# Caenorhabditis elegans CELE_Y48G1A.4 – Nucleolar protein 14

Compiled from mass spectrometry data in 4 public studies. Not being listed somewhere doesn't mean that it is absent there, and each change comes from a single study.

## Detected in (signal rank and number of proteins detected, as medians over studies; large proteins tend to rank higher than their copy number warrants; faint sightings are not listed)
• young adult: #1200 of 5400 (1 study)
• whole body: #1900 of 5100 (2 studies, 910 to 2900)
• larva: #2200 of 3300 (1 study)

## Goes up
• L3 larvae (exiting dauer) vs dauer larvae, in whole daf-2(e1370) mutant Caenorhabditis elegans larvae: 6.2-fold (n=3)
• tif-1A RNAi vs control RNAi at adult day 12, in whole adult Caenorhabditis elegans worms fed E. coli HT115: 10-fold (n=5)
• ncl-1 RNAi vs control RNAi at adult day 6, in whole adult Caenorhabditis elegans worms fed E. coli HT115: 2-fold (n=5)